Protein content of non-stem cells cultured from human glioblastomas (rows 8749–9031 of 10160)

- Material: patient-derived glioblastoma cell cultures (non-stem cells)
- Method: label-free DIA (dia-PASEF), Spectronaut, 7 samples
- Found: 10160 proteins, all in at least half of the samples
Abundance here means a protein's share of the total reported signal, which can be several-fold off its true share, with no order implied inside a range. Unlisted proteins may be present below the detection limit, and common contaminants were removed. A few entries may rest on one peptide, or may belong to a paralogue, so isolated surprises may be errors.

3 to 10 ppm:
- ABITRAM, Protein Abitram
- ABRAXAS1, BRCA1-A complex subunit Abraxas 1
- ACTL7B, Actin-like protein 7B
- ADAMTS3, A disintegrin and metalloproteinase with thrombospondin motifs 3
- ADAMTS5, A disintegrin and metalloproteinase with thrombospondin motifs 5
- ADAT2, tRNA-specific adenosine deaminase 2
- ADGRA3, Adhesion G protein-coupled receptor A3
- ADPRM, Manganese-dependent ADP-ribose/CDP-alcohol diphosphatase
- ALG14, UDP-N-acetylglucosamine transferase subunit ALG14
- ALKBH2, DNA oxidative demethylase ALKBH2
- AMMECR1, Nuclear protein AMMECR1
- ANAPC13, Anaphase-promoting complex subunit 13
- ANKRD13C, Ankyrin repeat domain-containing protein 13C
- ANKRD16, Ankyrin repeat domain-containing protein 16
- ANKS6, Ankyrin repeat and SAM domain-containing protein 6
- APLP1, Amyloid beta precursor like protein 1
- APPBP2, Amyloid protein-binding protein 2
- ARHGEF37, Rho guanine nucleotide exchange factor 37
- ARHGEF5, Rho guanine nucleotide exchange factor 5
- ARMCX4, Armadillo repeat-containing X-linked protein 4
- ARMCX5, Armadillo repeat-containing X-linked protein 5
- ARSJ, Arylsulfatase J
- ATAD5, ATPase family AAA domain-containing protein 5
- B4GALT2, Beta-1,4-galactosyltransferase 2
- B4GALT3, Beta-1,4-galactosyltransferase 3
- BCL6, B-cell lymphoma 6 protein
- BCL9, B-cell CLL/lymphoma 9 protein
- BHLHE41, Class E basic helix-loop-helix protein 41
- BHMT2, S-methylmethionine--homocysteine S-methyltransferase BHMT2
- BICRA, BRD4-interacting chromatin-remodeling complex-associated protein
- BIRC5, Baculoviral IAP repeat-containing protein 5
- BMAL1, Basic helix-loop-helix ARNT-like protein 1
- C18orf21, UPF0711 protein C18orf21
- C19orf53, Leydig cell tumor 10 kDa protein homolog
- C6orf136, Uncharacterized protein C6orf136
- CADM3, Cell adhesion molecule 3
- CADM4, Cell adhesion molecule 4
- CCDC68, Coiled-coil domain-containing protein 68
- CCNT1, Cyclin-T1
- CDC42SE1, CDC42 small effector protein 1
- CDH8, Cadherin-8
- CDKN1B, Cyclin-dependent kinase inhibitor 1B
- CDPF1, Cysteine-rich DPF motif domain-containing protein 1
- CENATAC, Centrosomal AT-AC splicing factor
- CEP135, Centrosomal protein of 135 kDa
- CEP162, Centrosomal protein of 162 kDa
- CFAP418, Cilia- and flagella-associated protein 418
- CFLAR, CASP8 and FADD-like apoptosis regulator
- CGREF1, Cell growth regulator with EF hand domain protein 1
- CHD9, Chromodomain-helicase-DNA-binding protein 9
- CHKA, Choline kinase alpha
- CILK1, Serine/threonine-protein kinase ICK
- CINP, Cyclin-dependent kinase 2-interacting protein
- CLK4, Dual specificity protein kinase CLK4
- CMKLR1, Chemerin-like receptor 1
- CNKSR2, Connector enhancer of kinase suppressor of ras 2
- COL5A3, Collagen alpha-3(V) chain
- COQ10B, Coenzyme Q-binding protein COQ10 homolog B, mitochondrial
- CORO2A, Coronin-2A
- CPT1C, Palmitoyl thioesterase CPT1C
- CPXM1, Probable carboxypeptidase X1
- CXXC1, CXXC-type zinc finger protein 1
- DALRD3, DALR anticodon-binding domain-containing protein 3
- DCAF15, DDB1- and CUL4-associated factor 15
- DCAF4, DDB1- and CUL4-associated factor 4
- DEF8, Differentially expressed in FDCP 8 homolog
- DENND1A, DENN domain-containing protein 1A
- DGKE, Diacylglycerol kinase epsilon
- DGKI, Diacylglycerol kinase iota
- DIS3L, DIS3-like exonuclease 1
- DNAJB9, DnaJ homolog subfamily B member 9
- DNAJC24, DnaJ homolog subfamily C member 24
- DNER, Delta and Notch-like epidermal growth factor-related receptor
- DNTTIP2, Deoxynucleotidyltransferase terminal-interacting protein 2
- DPYSL5, Dihydropyrimidinase-related protein 5
- DTL, Denticleless protein homolog
- E2F3, Transcription factor E2F3
- EAPP, E2F-associated phosphoprotein
- ELAC1, Zinc phosphodiesterase ELAC protein 1
- ELAPOR2, Endosome/lysosome-associated apoptosis and autophagy regulator family member 2
- ELF2, ETS-related transcription factor Elf-2
- EPB41L4B, Band 4.1-like protein 4B
- EYA3, Protein phosphatase EYA3
- FAM111A, Serine protease FAM111A
- FAM20A, Pseudokinase FAM20A
- FAM221A, Protein FAM221A
- FAM241B, Protein FAM241B
- FBN2, Fibrillin-2
- FBXO11, F-box only protein 11
- FHIT, Bis(5'-adenosyl)-triphosphatase
- FLI1, Friend leukemia integration 1 transcription factor
- FOSL1, Fos-related antigen 1
- FOXJ3, Forkhead box protein J3
- GAS2, Growth arrest-specific protein 2
- GFOD2, Glucose-fructose oxidoreductase domain-containing protein 2
- GLIS3, Zinc finger protein GLIS3
- GNAO1, Guanine nucleotide-binding protein G(o) subunit alpha
- GPBP1L1, Vasculin-like protein 1
- GPRIN3, G protein-regulated inducer of neurite outgrowth 3
- GPSM2, G-protein-signaling modulator 2
- GRB14, Growth factor receptor-bound protein 14
- GRIK2, Glutamate receptor ionotropic, kainate 2
- GSTA1, Glutathione S-transferase A1
- GTDC1, tRNA-queuosine alpha-mannosyltransferase
- HAUS3, HAUS augmin-like complex subunit 3
- HDAC9, Histone deacetylase 9
- HLA-F, HLA class I histocompatibility antigen, alpha chain F
- HOPX, Homeodomain-only protein
- HYAL2, Hyaluronidase-2
- HYCC2, Hyccin 2
- IFFO1, Non-homologous end joining factor IFFO1
- IGFBP6, Insulin-like growth factor-binding protein 6
- IGFN1, Immunoglobulin-like and fibronectin type III domain-containing protein 1
- IMPA2, Inositol monophosphatase 2
- ING3, Inhibitor of growth protein 3
- IP6K2, Inositol hexakisphosphate kinase 2
- KAT2A, Histone acetyltransferase KAT2A
- KDM4C, Lysine-specific demethylase 4C
- KLF16, Krueppel-like factor 16
- KLF4, Krueppel-like factor 4
- KLHL20, Kelch-like protein 20
- KLHL26, Kelch-like protein 26
- KRT8, Keratin, type II cytoskeletal 8
- LDOC1, Protein LDOC1
- LENG9, Leukocyte receptor cluster member 9
- LGALS9, Galectin-9
- LIAT1, Protein LIAT1
- LIFR, Leukemia inhibitory factor receptor
- LIPE, Hormone-sensitive lipase
- LRIF1, Ligand-dependent nuclear receptor-interacting factor 1
- LRP5, Low-density lipoprotein receptor-related protein 5
- LRP6, Low-density lipoprotein receptor-related protein 6
- LRRC42, Leucine-rich repeat-containing protein 42
- LTBP2, Latent-transforming growth factor beta-binding protein 2
- MANEAL, Glycoprotein endo-alpha-1,2-mannosidase-like protein
- MAP9, Microtubule-associated protein 9
- MED10, Mediator of RNA polymerase II transcription subunit 10
- MED12L, Mediator of RNA polymerase II transcription subunit 12-like protein
- MED21, Mediator of RNA polymerase II transcription subunit 21
- METTL25, Probable methyltransferase-like protein 25
- MFAP2, Microfibrillar-associated protein 2
- MFSD12, Major facilitator superfamily domain-containing protein 12
- MGAT5, Alpha-1,6-mannosylglycoprotein 6-beta-N-acetylglucosaminyltransferase A
- MICU3, Calcium uptake protein 3, mitochondrial
- MOB3A, MOB kinase activator 3A
- MOCS1, Molybdenum cofactor biosynthesis protein 1
- MOV10L1, RNA helicase Mov10l1
- MSL1, Male-specific lethal 1 homolog
- MTERF1, Transcription termination factor 1, mitochondrial
- MTRFR, Mitochondrial translation release factor in rescue
- MVB12B, Multivesicular body subunit 12B
- NAPB, Beta-soluble NSF attachment protein
- NBDY, Negative regulator of P-body association
- NCOA2, Nuclear receptor coactivator 2
- NDRG4, Protein NDRG4
- NDUFAF6, NADH dehydrogenase (ubiquinone) complex I, assembly factor 6
- NEU3, Sialidase-3
- NLGN1, Neuroligin-1
- NOL4, Nucleolar protein 4
- NOL4L, Nucleolar protein 4-like
- NSD3, Histone-lysine N-methyltransferase NSD3
- NTN1, Netrin-1
- OFD1, Centriole and centriolar satellite protein OFD1
- ORMDL2, ORM1-like protein 2
- PASK, PAS domain-containing serine/threonine-protein kinase
- PBX1, Pre-B-cell leukemia transcription factor 1
- PCDHGC5, Protocadherin gamma-C5
- PDE7B, 3',5'-cyclic-AMP phosphodiesterase 7B
- PDGFC, Platelet-derived growth factor C
- PDK2, [Pyruvate dehydrogenase (acetyl-transferring)] kinase isozyme 2, mitochondrial
- PHYH, Phytanoyl-CoA dioxygenase, peroxisomal
- PI16, Peptidase inhibitor 16
- PIK3C2B, Phosphatidylinositol 4-phosphate 3-kinase C2 domain-containing subunit beta
- PITPNM3, Membrane-associated phosphatidylinositol transfer protein 3
- PLCD4, 1-phosphatidylinositol 4,5-bisphosphate phosphodiesterase delta-4
- PLCG2, 1-phosphatidylinositol 4,5-bisphosphate phosphodiesterase gamma-2
- PLEKHG1, Pleckstrin homology domain-containing family G member 1
- PLPP2, Phospholipid phosphatase 2
- PLPPR4, Phospholipid phosphatase-related protein type 4
- POGK, Pogo transposable element with KRAB domain
- POLR3H, DNA-directed RNA polymerase III subunit RPC8
- POM121, Nuclear envelope pore membrane protein POM 121
- PPM1L, Protein phosphatase 1L
- PPP1R3G, Protein phosphatase 1 regulatory subunit 3G
- PRDM10, PR domain zinc finger protein 10
- PTOV1, Prostate tumor-overexpressed gene 1 protein
- PTTG1, Securin
- PWWP3A, PWWP domain-containing DNA repair factor 3A
- RAD51AP1, RAD51-associated protein 1
- RAD51AP2, RAD51-associated protein 2
- RANBP17, Ran-binding protein 17
- RCBTB1, RCC1 and BTB domain-containing protein 1
- RCHY1, RING finger and CHY zinc finger domain-containing protein 1
- RFTN2, Raftlin-2
- RFX2, DNA-binding protein RFX2
- RILPL2, RILP-like protein 2
- RIN2, Ras and Rab interactor 2
- RNF5, E3 ubiquitin-protein ligase RNF5
- ROR1, Inactive tyrosine-protein kinase transmembrane receptor ROR1
- RPAIN, RPA-interacting protein
- RPAP2, Putative RNA polymerase II subunit B1 CTD phosphatase RPAP2
- RPF1, Ribosome production factor 1
- RRP36, Ribosomal RNA processing protein 36 homolog
- RSRC1, Serine/Arginine-related protein 53
- RTEL1, Regulator of telomere elongation helicase 1
- RTKN, Rhotekin
- RWDD2A, RWD domain-containing protein 2A
- SAC3D1, SAC3 domain-containing protein 1
- SARDH, Sarcosine dehydrogenase, mitochondrial
- SDHAF1, Succinate dehydrogenase assembly factor 1, mitochondrial
- SDHAF3, Succinate dehydrogenase assembly factor 3, mitochondrial
- SECISBP2, Selenocysteine insertion sequence-binding protein 2
- SEL1L3, Protein sel-1 homolog 3
- SELENOW, Selenoprotein W
- SENP1, Sentrin-specific protease 1
- SERPINA10, Protein Z-dependent protease inhibitor
- SHPRH, E3 ubiquitin-protein ligase SHPRH
- SHQ1, Protein SHQ1 homolog
- SIKE1, Suppressor of IKBKE 1
- SIMC1, SUMO-interacting motif-containing protein 1
- SLC9A8, Sodium/hydrogen exchanger 8
- SOX8, Transcription factor SOX-8
- SPATA33, Spermatogenesis-associated protein 33
- SPEG, Striated muscle preferentially expressed protein kinase
- SPEN, Msx2-interacting protein
- SPOCK1, Testican-1
- SPRY2, Protein sprouty homolog 2
- SPTLC3, Serine palmitoyltransferase 3
- SREBF1, Sterol regulatory element-binding protein 1
- ST6GALNAC4, Alpha-N-acetyl-neuraminyl-2,3-beta-galactosyl-1,3-N-acetyl-galactosaminide alpha-2,6-sialyltransferase
- STC1, Stanniocalcin-1
- STK35, Serine/threonine-protein kinase 35
- STMN3, Stathmin-3
- STN1, CST complex subunit STN1
- STX1B, Syntaxin-1B
- SYBU, Syntabulin
- SYCP3, Synaptonemal complex protein 3
- TASOR2, Protein TASOR 2
- TCF12, Transcription factor 12
- TCTN2, Tectonic-2
- TENM4, Teneurin-4
- THAP12, 52 kDa repressor of the inhibitor of the protein kinase
- THRA, Thyroid hormone receptor alpha
- THSD7A, Thrombospondin type-1 domain-containing protein 7A
- TM2D3, TM2 domain-containing protein 3
- TMEM134, Transmembrane protein 134
- TMEM9B, Transmembrane protein 9B
- TOP2A, DNA topoisomerase 2-alpha
- TP53, Cellular tumor antigen p53
- TRIM23, E3 ubiquitin-protein ligase TRIM23
- TRIM45, E3 ubiquitin-protein ligase TRIM45
- TRMT13, tRNA:m(4)X modification enzyme TRM13 homolog
- TRPC6, Short transient receptor potential channel 6
- TSTD2, Thiosulfate sulfurtransferase/rhodanese-like domain-containing protein 2
- TTC31, Tetratricopeptide repeat protein 31
- ULBP2, UL16-binding protein 2
- UNKL, Putative E3 ubiquitin-protein ligase UNKL
- UPF3A, Regulator of nonsense transcripts 3A
- USP3, Ubiquitin carboxyl-terminal hydrolase 3
- VANGL1, Vang-like protein 1
- VARS2, Valine--tRNA ligase, mitochondrial
- VAV3, Guanine nucleotide exchange factor VAV3
- VPS13B, Intermembrane lipid transfer protein VPS13B
- VRK3, Serine/threonine-protein kinase VRK3
- WDR62, WD repeat-containing protein 62
- YAF2, YY1-associated factor 2
- ZBED1, E3 SUMO-protein ligase ZBED1
- ZBTB40, Zinc finger and BTB domain-containing protein 40
- ZBTB43, Zinc finger and BTB domain-containing protein 43
- ZCCHC4, rRNA N(6)-adenosine-methyltransferase ZCCHC4
- ZDHHC15, Palmitoyltransferase ZDHHC15
- ZDHHC6, Palmitoyltransferase ZDHHC6
- ZFPM1, Zinc finger protein ZFPM1
- ZGRF1, 5'-3' DNA helicase ZGRF1
- ZMAT5, Zinc finger matrin-type protein 5
- ZNF146, Zinc finger protein OZF
- ZNF362, Zinc finger protein 362
- ZNF383, Zinc finger protein 383
- ZNF507, Zinc finger protein 507
- ZNF529, Zinc finger protein 529
- ZNF740, Zinc finger protein 740
- ZNF768, Zinc finger protein 768
- ZNF770, Zinc finger protein 770